RNA helicase (mov10a), Danio rerio [E7FAV9]

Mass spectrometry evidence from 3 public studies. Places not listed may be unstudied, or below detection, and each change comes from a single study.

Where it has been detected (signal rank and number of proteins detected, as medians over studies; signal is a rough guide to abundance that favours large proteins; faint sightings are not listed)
* sperm  #1200 of 4700 (1 study)
* embryo  #3400 of 7700 (1 study)

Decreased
* day 18 (early stationary phase) vs day 7 (mid-exponential phase) [zebrafish PAC2 embryonic cell line cultured cells]: 1.6x (n=3)